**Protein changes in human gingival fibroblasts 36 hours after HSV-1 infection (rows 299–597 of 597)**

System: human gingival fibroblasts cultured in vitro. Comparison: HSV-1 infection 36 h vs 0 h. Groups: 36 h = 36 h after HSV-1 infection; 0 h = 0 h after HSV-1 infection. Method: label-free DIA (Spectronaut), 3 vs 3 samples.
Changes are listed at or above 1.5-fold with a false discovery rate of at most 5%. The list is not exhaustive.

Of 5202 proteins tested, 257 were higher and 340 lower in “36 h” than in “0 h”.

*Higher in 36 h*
id	accession	description	factor	consistent_replicates
SLC7A5	Q01650	Large neutral amino acids transporter small subunit 1	1.7×	3/3
A8K9T3	A8K9T3	Long-chain-fatty-acid--CoA ligase	1.7×	3/3
APOOL	Q6UXV4	MICOS complex subunit MIC27	1.7×	3/3
PVR	A0A0C4DG49	PVR cell adhesion molecule	1.7×	3/3
AK4	A0A384N647	Adenylate kinase 4, mitochondrial	1.7×	3/3
PTDSS2	Q9BVG9	Phosphatidylserine synthase 2	1.7×	3/3
FOSL2	P15408	Fos-related antigen 2	1.7×	3/3
HMGN1	P05114	Non-histone chromosomal protein HMG-14	1.7×	3/3
ANKRD54	D3YTC9	Ankyrin repeat domain-containing protein 54	1.7×	3/3
CISD1	Q9NZ45	CDGSH iron-sulfur domain-containing protein 1	1.7×	3/3
TMEM179B	Q7Z7N9	Transmembrane protein 179B	1.7×	3/3
PARP12	Q9H0J9	Protein mono-ADP-ribosyltransferase PARP12	1.7×	3/3
SLC3A2	A0A7P0TAN7	Amino acid transporter heavy chain SLC3A2	1.7×	3/3
PRKD2	Q9BZL6	Serine/threonine-protein kinase D2	1.7×	3/3
RAB24	F8W8H5	RAB24, member RAS oncogene family	1.7×	3/3
Q96DP0	Q96DP0	NADH dehydrogenase [ubiquinone] flavoprotein 3, mitochondrial	1.7×	3/3
PLAUR	Q03405	Urokinase plasminogen activator surface receptor	1.7×	3/3
BRI3BP	Q8WY22	BRI3-binding protein	1.7×	3/3
GK	A0A8I5KXY7	Glycerol kinase	1.7×	3/3
IGSF8	Q969P0	Immunoglobulin superfamily member 8	1.7×	3/3
IGFBP6	A0A3B3IUE0	Insulin-like growth factor-binding protein 6	1.7×	3/3
B3KY04	B3KY04	cDNA FLJ46506 fis, clone THYMU3030752, highly similar to BTB/POZ domain-containing protein KCTD12	1.7×	3/3
MT2A	P02795	Metallothionein-2	1.7×	3/3
SIK3	H0Y4E8	Non-specific serine/threonine protein kinase	1.7×	3/3
ENDOD1	O94919	Endonuclease domain-containing 1 protein	1.7×	3/3
SEC22A	C9JNZ0	Vesicle-trafficking protein SEC22a	1.7×	3/3
H2BC12	O60814	Histone H2B type 1-K	1.7×	3/3
MDK	E9PLM6	Midkine	1.6×	3/3
H2AX	P16104	Histone H2AX	1.6×	3/3
RPIA	P49247	Ribose-5-phosphate isomerase	1.6×	3/3
PSMF1	Q5QPM7	Proteasome inhibitor PI31 subunit	1.6×	3/3
B2R6I6	B2R6I6	Stanniocalcin-1	1.6×	3/3
ATP5PD	O75947	ATP synthase peripheral stalk subunit d, mitochondrial	1.6×	3/3
A8K8I8	A8K8I8	5-cytosine rRNA methyltransferase NSUN4	1.6×	3/3
COL2A1	P02458	Collagen alpha-1(II) chain	1.6×	3/3
EBP	Q15125	3-beta-hydroxysteroid-Delta(8),Delta(7)-isomerase	1.6×	3/3
CAV2	P51636	Caveolin-2	1.6×	3/3
MTMR12	Q9C0I1	Myotubularin-related protein 12	1.6×	3/3
SESN2	P58004	Sestrin-2	1.6×	3/3
RPL15	P61313	Large ribosomal subunit protein eL15	1.6×	3/3
CANX	A0A7P0T937	Calnexin	1.6×	3/3
LMF1	Q96S06	Lipase maturation factor 1	1.6×	3/3
IFITM3	E9PS44	Interferon induced transmembrane protein 3	1.6×	3/3
PML	P29590	Protein PML	1.6×	3/3
ABCD1	P33897	ATP-binding cassette sub-family D member 1	1.6×	3/3
PANX1	B6ETL5	Pannexin	1.6×	3/3
CLEC2B	F5H631	C-type lectin domain family 2 member B	1.6×	3/3
PTPN1	P18031	Tyrosine-protein phosphatase non-receptor type 1	1.6×	3/3
B2R7T5	B2R7T5	cDNA, FLJ93595	1.6×	3/3
NDUFA11	Q86Y39	NADH dehydrogenase [ubiquinone] 1 alpha subcomplex subunit 11	1.6×	3/3
TBC1D10B	Q4KMP7	TBC1 domain family member 10B	1.6×	3/3
PHACTR4	Q8IZ21	Phosphatase and actin regulator 4	1.6×	3/3
EMC10	M0R2A0	ER membrane protein complex subunit 10	1.6×	3/3
HSPA5	P11021	Endoplasmic reticulum chaperone BiP	1.6×	3/3
TAPBPL	Q9BX59	Tapasin-related protein	1.6×	3/3
BAG1	A0A0S2Z3K4	BAG family molecular chaperone regulator 1	1.6×	3/3
SCARB2	A0A1W2PS43	Scavenger receptor class B member 2	1.6×	3/3
KYNU	A8K7T0	Kynureninase	1.6×	3/3
FLNC	Q14315	Filamin-C	1.6×	3/3
CDV3	Q9UKY7	Protein CDV3 homolog	1.6×	3/3
CANT1	Q8WVQ1	Soluble calcium-activated nucleotidase 1	1.6×	3/3
A0A8Q3SIA8	A0A8Q3SIA8	Methyltransferase type 11 domain-containing protein	1.6×	3/3
TUBA1C	F5H5D3	Tubulin alpha chain	1.6×	3/3
SPNS1	H3BT44	Protein spinster homolog 1	1.6×	3/3
GNAI1	P63096	Guanine nucleotide-binding protein G(i) subunit alpha-1	1.6×	3/3
ATP1A4	Q13733	Sodium/potassium-transporting ATPase subunit alpha-4	1.6×	3/3
BNIP3	A0A0J9YW18	BCL2 interacting protein 3	1.6×	3/3
SLC30A1	Q9Y6M5	Proton-coupled zinc antiporter SLC30A1	1.6×	3/3
DERL2	Q9GZP9	Derlin-2	1.6×	3/3
NDUFS5	O43920	NADH dehydrogenase [ubiquinone] iron-sulfur protein 5	1.6×	3/3
EVA1A	B8ZZF5	Eva-1 homolog A, regulator of programmed cell death	1.6×	3/3
FDX2	Q6P4F2	Ferredoxin-2, mitochondrial	1.6×	3/3
DNAJC1	A4VCI1	DNAJC1 protein	1.5×	3/3
ATP8	A0A023QZ89	ATP synthase protein 8	1.5×	3/3
EIF2AK2	A0A7P0TBA9	Interferon-induced, double-stranded RNA-activated protein kinase	1.5×	3/3
TRIM38	O00635	E3 ubiquitin-protein ligase TRIM38	1.5×	3/3
B3KUR3	B3KUR3	Bisphosphoglycerate mutase	1.5×	3/3
B2R6F5	B2R6F5	Protein XRP2	1.5×	3/3
TNIP1	A0A0A0MRZ4	TNFAIP3-interacting protein 1	1.5×	3/3
DNAJA1	P31689	DnaJ homolog subfamily A member 1	1.5×	3/3
TRIM22	A0A348GSH8	RING-type E3 ubiquitin transferase	1.5×	3/3
B2R5R5	B2R5R5	glycogenin glucosyltransferase	1.5×	3/3
TNFAIP8	D6RCM8	Tumor necrosis factor alpha-induced protein 8	1.5×	3/3
SHFL	Q9NUL5	Shiftless antiviral inhibitor of ribosomal frameshifting protein	1.5×	3/3
DHCR7	A0A804HI25	7-dehydrocholesterol reductase	1.5×	3/3
B2R888	B2R888	Monocyte differentiation antigen CD14	1.5×	3/3
Q9UEI6	Q9UEI6	Polio virus related protein 2, alpha isoform	1.5×	3/3
TMBIM1	B4DUD2	Transmembrane BAX inhibitor motif containing 1	1.5×	3/3
SEL1L	Q9UBV2	Protein sel-1 homolog 1	1.5×	3/3
NCEH1	A0A0A0MTJ9	Neutral cholesterol ester hydrolase 1	1.5×	3/3
FDX1	P10109	Adrenodoxin, mitochondrial	1.5×	3/3
NGLY1	A0A0C4DFP4	Peptide-N(4)-(N-acetyl-beta-glucosaminyl)asparagine amidase	1.5×	3/3
CD274	Q9NZQ7	Programmed cell death 1 ligand 1	1.5×	3/3
DTX3L	Q8TDB6	E3 ubiquitin-protein ligase DTX3L	1.5×	3/3
PEX14	O75381	Peroxisomal membrane protein PEX14	1.5×	3/3
B3KW52	B3KW52	cDNA FLJ42145 fis, clone TESTI4000228, highly similar to Mus musculus ubiquitin family domain containing 1 (Ubfd1), mRNA	1.5×	3/3
HYI	F6UJY1	Putative hydroxypyruvate isomerase	1.5×	3/3
MPZL1	O95297	Myelin protein zero-like protein 1	1.5×	3/3
VDAC2	A0A0A0MR02	Voltage-dependent anion-selective channel protein 2	1.5×	3/3
SDC4	P31431	Syndecan-4	1.5×	3/3
CHMP5	Q9NZZ3	Charged multivesicular body protein 5	1.5×	3/3
PPP6R1	Q9UPN7	Serine/threonine-protein phosphatase 6 regulatory subunit 1	1.5×	3/3
KPNA2	A0A7I2V351	Importin subunit alpha	1.5×	3/3

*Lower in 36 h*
gene_or_accession	protein_id	name	factor	consistent_replicates
B7Z481	B7Z481	cDNA FLJ54018, highly similar to PDZ and LIM domain protein 5	1.8×	3/3
COL16A1	Q07092	Collagen alpha-1(XVI) chain	1.8×	3/3
RPL7L1	Q6DKI1	Ribosomal protein uL30-like	1.8×	3/3
MYL9	P24844	Myosin regulatory light polypeptide 9	1.8×	3/3
CHLSN	C9JQV0	Cholesin	1.8×	3/3
LSM14B	Q5TBP9	LSM family member 14B	1.8×	3/3
B3KPR2	B3KPR2	cDNA FLJ32087 fis, clone OCBBF2000467, highly similar to Leucine-rich repeat transmembrane protein FLRT2	1.8×	3/3
PTK7	Q13308	Inactive tyrosine-protein kinase 7	1.8×	3/3
DDA1	Q9BW61	DET1- and DDB1-associated protein 1	1.8×	3/3
PRORP	O15091	Mitochondrial ribonuclease P catalytic subunit	1.8×	3/3
IGFBP2	P18065	Insulin-like growth factor-binding protein 2	1.8×	3/3
HDLBP	A0A024R4E5	Vigilin	1.8×	3/3
SLC67A1	A0A024RCG2	Organic cation transporter-like protein 2	1.8×	3/3
A8K2B9	A8K2B9	tRNA-uridine aminocarboxypropyltransferase	1.8×	3/3
B4DTH2	B4DTH2	Fibronectin	1.8×	3/3
NSA2	A0A0A0MQZ6	NSA2 ribosome biogenesis factor	1.8×	3/3
A0A8E7SLS1	A0A8E7SLS1	6-pyruvoyl tetrahydrobiopterin synthase	1.7×	3/3
NDFIP1	Q9BT67	NEDD4 family-interacting protein 1	1.7×	3/3
MKI67	P46013	Proliferation marker protein Ki-67	1.7×	3/3
YPEL5	P62699	Protein yippee-like 5	1.7×	3/3
B7Z3R7	B7Z3R7	G-rich sequence factor 1	1.7×	3/3
YIF1B	Q5BJH7	Protein YIF1B	1.7×	3/3
TNFRSF11B	O00300	Tumor necrosis factor receptor superfamily member 11B	1.7×	3/3
B4DIB1	B4DIB1	Integral membrane protein 2	1.7×	3/3
MAP7D3	A0A0A0MRP0	MAP7 domain containing 3	1.7×	3/3
DCAF13	A0A087WT20	DDB1- and CUL4-associated factor 13	1.7×	3/3
PTP4A1	B5BU78	protein-tyrosine-phosphatase	1.7×	3/3
PAK1IP1	Q9NWT1	p21-activated protein kinase-interacting protein 1	1.7×	3/3
AKAP11	Q9UKA4	A-kinase anchor protein 11	1.7×	3/3
BMS1	Q14692	Ribosome biogenesis protein BMS1 homolog	1.7×	3/3
RPS6KA4	A0A0A6YYC0	Non-specific serine/threonine protein kinase	1.7×	3/3
PM20D2	Q8IYS1	Xaa-Arg dipeptidase	1.7×	3/3
RTF2	A0A0A0MQR2	Replication termination factor 2	1.7×	3/3
P4HA2	Q05DA4	Procollagen-proline 4-dioxygenase	1.7×	3/3
FBXO6	Q9NRD1	F-box only protein 6	1.7×	3/3
B7Z8Q2	B7Z8Q2	Alpha-2-HS-glycoprotein	1.7×	3/3
C12orf57	Q99622	Protein C10	1.7×	3/3
TGFBR2	A3QNQ0	TGF-beta receptor type-2	1.7×	3/3
ERI1	Q8IV48	3'-5' exoribonuclease 1	1.7×	3/3
RBPJ	A0A7P0T947	Recombining binding protein suppressor of hairless	1.7×	3/3
MED21	F5H872	Mediator of RNA polymerase II transcription subunit 21	1.7×	3/3
KIF4B	Q2VIQ3	Chromosome-associated kinesin KIF4B	1.7×	3/3
ELP3	B4DKA4	Elongator complex protein 3	1.7×	3/3
BMPR1A	B5BUG9	Receptor protein serine/threonine kinase	1.7×	3/3
LOC392742	A4D1A8	Similar to Piccolo protein (Aczonin)	1.7×	3/3
RBM3	P98179	RNA-binding protein 3	1.7×	3/3
JAK1	A0A0A0N0M2	Tyrosine-protein kinase	1.7×	3/3
CIRBP	Q14011	Cold-inducible RNA-binding protein	1.7×	3/3
POP1	Q96F88	Processing of 1, ribonuclease P/MRP subunit (S. cerevisiae)	1.7×	3/3
A8KA74	A8KA74	cDNA FLJ76065	1.7×	3/3
GATC	O43716	Glutamyl-tRNA(Gln) amidotransferase subunit C, mitochondrial	1.7×	3/3
NFIX	A0A087WXP2	Nuclear factor 1	1.7×	3/3
DCAF6	Q58WW2	DDB1- and CUL4-associated factor 6	1.7×	3/3
B7Z8C9	B7Z8C9	cDNA FLJ55437, highly similar to Homo sapiens WD repeat domain 42A (WDR42A), mRNA	1.7×	3/3
B4DWJ9	B4DWJ9	Protein CUSTOS	1.7×	3/3
B7Z1H5	B7Z1H5	cDNA FLJ53874, highly similar to Amyloid beta A4 protein-binding family B member 1	1.7×	3/3
DIDO1	Q9BTC0	Death-inducer obliterator 1	1.7×	3/3
MST1	G3XAK1	Hepatocyte growth factor-like protein	1.7×	3/3
GGA2	Q9UJY4	ADP-ribosylation factor-binding protein GGA2	1.7×	3/3
BPNT2	Q9NX62	Golgi-resident adenosine 3',5'-bisphosphate 3'-phosphatase	1.7×	3/3
GATAD2B	A0A0U1RRM1	GATA zinc finger domain containing 2B	1.7×	3/3
RPP30	P78346	Ribonuclease P protein subunit p30	1.7×	3/3
PHAX	Q9H814	Phosphorylated adapter RNA export protein	1.7×	3/3
THBS1	P07996	Thrombospondin-1	1.7×	3/3
LIG1	A0A8V8TNZ9	DNA ligase	1.7×	3/3
MYCBP2	A0A499FJI4	RCR-type E3 ubiquitin transferase	1.7×	3/3
CBX5	P45973	Chromobox protein homolog 5	1.6×	3/3
Q53FH6	Q53FH6	Ragulator complex protein LAMTOR3	1.6×	3/3
DNAJC17	Q9NVM6	DnaJ homolog subfamily C member 17	1.6×	3/3
ZFP36L2	P47974	mRNA decay activator protein ZFP36L2	1.6×	3/3
IGF2R	P11717	Cation-independent mannose-6-phosphate receptor	1.6×	3/3
WWTR1	C9J038	WW domain containing transcription regulator 1	1.6×	3/3
B3KR97	B3KR97	Low density lipoprotein receptor adapter protein 1	1.6×	3/3
NOC4L	Q9BVI4	Nucleolar complex protein 4 homolog	1.6×	3/3
NMRAL1	I3L1Y8	NmrA-like family domain-containing protein 1	1.6×	3/3
B3KW64	B3KW64	Homogentisate 1,2-dioxygenase	1.6×	3/3
RPL22L1	C9JYQ9	Ribosomal protein L22 like 1	1.6×	3/3
VASN	Q6EMK4	Vasorin	1.6×	3/3
CASTOR2	A6NHX0	Cytosolic arginine sensor for mTORC1 subunit 2	1.6×	3/3
MPG	A2IDA3	DNA-3-methyladenine glycosylase II	1.6×	3/3
O43831	O43831	NFX.1	1.6×	3/3
EXOSC10	Q01780	Exosome complex component 10	1.6×	3/3
IGFBP4	P22692	Insulin-like growth factor-binding protein 4	1.6×	3/3
NPM3	O75607	Nucleoplasmin-3	1.6×	3/3
ENY2	Q9NPA8	Transcription and mRNA export factor ENY2	1.6×	3/3
RBPMS	Q569H2	RNA binding protein with multiple splicing	1.6×	3/3
Q59GM9	Q59GM9	Alpha-1,4 glucan phosphorylase	1.6×	3/3
MAD2L1	Q13257	Mitotic spindle assembly checkpoint protein MAD2A	1.6×	3/3
UFM1	P61960	Ubiquitin-fold modifier 1	1.6×	3/3
OLFML3	Q9NRN5	Olfactomedin-like protein 3	1.6×	3/3
CYBC1	A0A8V8TM96	Essential for reactive oxygen species protein	1.6×	3/3
BUD31	C9JCD9	Protein BUD31 homolog	1.6×	3/3
NUP62	P37198	Nuclear pore glycoprotein p62	1.6×	3/3
LZTS2	Q9BRK4	Leucine zipper putative tumor suppressor 2	1.6×	3/3
B2R892	B2R892	Creatine kinase	1.6×	3/3
LSM8	O95777	U6 snRNA-associated Sm-like protein LSm8	1.6×	3/3
AXL	P30530	Tyrosine-protein kinase receptor UFO	1.6×	3/3
FEZ2	F8W6C0	Fasciculation and elongation protein zeta 2	1.6×	3/3
B4E106	B4E106	Monocarboxylate transporter 1	1.6×	3/3
A8K2E3	A8K2E3	Leptin receptor	1.6×	3/3
LAMA4	Q16363	Laminin subunit alpha-4	1.6×	3/3
PRSS12	P56730	Neurotrypsin	1.6×	3/3
PTPRF	P10586	Receptor-type tyrosine-protein phosphatase F	1.6×	3/3
SLC4A7	H7C3C4	Anion exchange protein	1.6×	3/3
A8K905	A8K905	Nucleolar complex protein 3 homolog	1.6×	3/3
GAS1	P54826	Growth arrest-specific protein 1	1.6×	3/3
TTC9C	Q8N5M4	Tetratricopeptide repeat protein 9C	1.6×	3/3
UTP20	O75691	Small subunit processome component 20 homolog	1.6×	3/3
WDR43	Q15061	WD repeat-containing protein 43	1.6×	3/3
B2RDG1	B2RDG1	Fatty acyl-CoA reductase	1.6×	3/3
API5	Q9BZZ5	Apoptosis inhibitor 5	1.6×	3/3
TSEN34	A0A590UJ73	tRNA-splicing endonuclease subunit Sen34	1.6×	3/3
LRPPRC	A0A804HIG4	Leucine-rich PPR motif-containing protein, mitochondrial	1.6×	3/3
ECM1	Q16610	Extracellular matrix protein 1	1.6×	3/3
CLEC3B	E9PHK0	C-type lectin domain family 3 member B	1.6×	3/3
SLIRP	Q9GZT3	SRA stem-loop-interacting RNA-binding protein, mitochondrial	1.6×	3/3
TGOLN2	A0A5F9UY30	Trans-golgi network protein 2	1.6×	3/3
A8KA16	A8KA16	Coiled-coil domain-containing protein 80	1.6×	3/3
SDF4	A0A5F9UP49	45 kDa calcium-binding protein	1.6×	3/3
JAM3	Q9BX67	Junctional adhesion molecule C	1.6×	3/3
H3-7	Q5TEC6	Histone H3-7	1.6×	3/3
ARPP19	H3BMD8	cAMP-regulated phosphoprotein 19	1.6×	3/3
SPATS2L	Q9NUQ6	SPATS2-like protein	1.6×	3/3
CTNNA2	P26232	Catenin alpha-2	1.6×	3/3
RND3	P61587	Rho-related GTP-binding protein RhoE	1.6×	3/3
PUM2	A0A0C4DG68	Pumilio RNA binding family member 2	1.6×	3/3
CA12	O43570	Carbonic anhydrase 12	1.6×	3/3
VPS41	P49754	Vacuolar protein sorting-associated protein 41 homolog	1.6×	3/3
RPS26	P62854	Small ribosomal subunit protein eS26	1.6×	3/3
SCOC	A0A0C4DGB0	Short coiled-coil protein	1.6×	3/3
ENPP2	E5RIB9	Ectonucleotide pyrophosphatase/phosphodiesterase 2	1.6×	3/3
GNL2	Q13823	Nucleolar GTP-binding protein 2	1.6×	3/3
B2RA82	B2RA82	Inward rectifier potassium channel 2	1.6×	3/3
UBE2O	Q9C0C9	(E3-independent) E2 ubiquitin-conjugating enzyme	1.6×	3/3
B4DFG7	B4DFG7	Claudin-11	1.6×	3/3
RBMS1	A0A0S2Z499	RNA binding motif single stranded interacting protein 1 isoform 1	1.6×	3/3
B3KQ21	B3KQ21	U3 small nucleolar RNA-associated protein 6 homolog	1.6×	3/3
PLA2G15	Q8NCC3	Lysosomal phospholipase A and acyltransferase	1.6×	3/3
BORCS5	G3V1P3	BLOC-1-related complex subunit 5	1.6×	3/3
A8K330	A8K330	WD repeat-containing protein 75	1.6×	3/3
NUDT4	Q9NZJ9	Diphosphoinositol polyphosphate phosphohydrolase 2	1.6×	3/3
B4DES6	B4DES6	Zinc finger protein 512	1.6×	3/3
RPA3	B5MC59	Replication protein A3	1.5×	3/3
FAM168A	Q92567	Protein FAM168A	1.5×	3/3
SPON1	Q9HCB6	Spondin-1	1.5×	3/3
B7Z5U5	B7Z5U5	mRNA (2'-O-methyladenosine-N(6)-)-methyltransferase	1.5×	3/3
ELP2	Q6IA86	Elongator complex protein 2	1.5×	3/3
RAB30	H0YDK7	RAB30, member RAS oncogene family	1.5×	3/3
FDFT1	P37268	Squalene synthase	1.5×	3/3
HACD4	Q5VWC8	Very-long-chain (3R)-3-hydroxyacyl-CoA dehydratase 4	1.5×	3/3
POLR2A	A0A6Q8PGB0	DNA-directed RNA polymerase subunit	1.5×	3/3
A8K4K4	A8K4K4	Non-specific serine/threonine protein kinase	1.5×	3/3
PUM3	Q15397	Pumilio homolog 3	1.5×	3/3
TMEM47	Q9BQJ4	Transmembrane protein 47	1.5×	3/3
MRPL43	B1AL05	Large ribosomal subunit protein mL43	1.5×	3/3
LRRC42	Q9Y546	Leucine-rich repeat-containing protein 42	1.5×	3/3
NR2C2AP	Q86WQ0	Nuclear receptor 2C2-associated protein	1.5×	3/3
B2RA50	B2RA50	Trafficking protein particle complex subunit	1.5×	3/3
CHTOP	Q9Y3Y2	Chromatin target of PRMT1 protein	1.5×	3/3
A8KAJ3	A8KAJ3	EGF-containing fibulin-like extracellular matrix protein 1	1.5×	3/3
ANKMY2	Q8IV38	Ankyrin repeat and MYND domain-containing protein 2	1.5×	3/3
GLUL	P15104	Glutamine synthetase	1.5×	3/3
ITGBL1	O95965	Integrin beta-like protein 1	1.5×	3/3
TIMM23	O14925	Mitochondrial import inner membrane translocase subunit Tim23	1.5×	3/3
NUDT19	A8MXV4	Acyl-coenzyme A diphosphatase NUDT19	1.5×	3/3
ATRX	A4LAA3	DNA helicase	1.5×	3/3
BTBD2	Q9BX70	BTB/POZ domain-containing protein 2	1.5×	3/3
ABRACL	Q9P1F3	Costars family protein ABRACL	1.5×	3/3
C1orf21	Q9H246	Uncharacterized protein C1orf21	1.5×	3/3
A8K9W7	A8K9W7	General transcription factor II-I	1.5×	3/3
B2RBM8	B2RBM8	Activity-dependent neuroprotector homeobox protein	1.5×	3/3
LTBP1	Q14766	Latent-transforming growth factor beta-binding protein 1	1.5×	3/3
A0A0U4BCF5	A0A0U4BCF5	Acrosin	1.5×	3/3
B4DFU0	B4DFU0	Protein lin-54 homolog	1.5×	3/3
HEL-S-71p	A0A0K0K1H8	Serotransferrin	1.5×	3/3
BCL2L2	G3V3B7	BCL2 like 2	1.5×	3/3
TIMM8B	Q9Y5J9	Mitochondrial import inner membrane translocase subunit Tim8 B	1.5×	3/3
B4DPG9	B4DPG9	cDNA FLJ59630, highly similar to Growth hormone-inducible transmembrane protein	1.5×	3/3
SPC25	Q9HBM1	Kinetochore protein Spc25	1.5×	3/3
UBE2G1	I3L0Q0	Ubiquitin conjugating enzyme E2 G1	1.5×	3/3
B4DPH8	B4DPH8	cDNA FLJ55125	1.5×	3/3
MYBBP1A	Q9BQG0	Myb-binding protein 1A	1.5×	3/3
COPRS	Q9NQ92	Coordinator of PRMT5 and differentiation stimulator	1.5×	3/3
PRUNE2	A0A088AWP5	Protein prune homolog 2	1.5×	3/3
CNTN1	Q12860	Contactin-1	1.5×	3/3
CMC2	Q9NRP2	COX assembly mitochondrial protein 2 homolog	1.5×	3/3
B4DV10	B4DV10	NPC intracellular cholesterol transporter 2	1.5×	3/3
TEAD1	E9PKB7	TEA domain transcription factor 1	1.5×	3/3
TENC1	A7E2A6	Tensin-2	1.5×	3/3
NUP58	A0A8Q3WKK5	Nucleoporin 58	1.5×	3/3
B2R7U4	B2R7U4	Heme oxygenase	1.5×	3/3
DSP	P15924	Desmoplakin	1.5×	3/3
DDX54	Q8TDD1	ATP-dependent RNA helicase DDX54	1.5×	3/3
B2RAW0	B2RAW0	cDNA, FLJ95154, highly similar to Homo sapiens disabled homolog 2, mitogen-responsive phosphoprotein (Drosophila) (DAB2), mRNA	1.5×	3/3
FKBP8	Q14318	Peptidyl-prolyl cis-trans isomerase FKBP8	1.5×	3/3
B4DT46	B4DT46	Cytochrome b-245 light chain	1.5×	3/3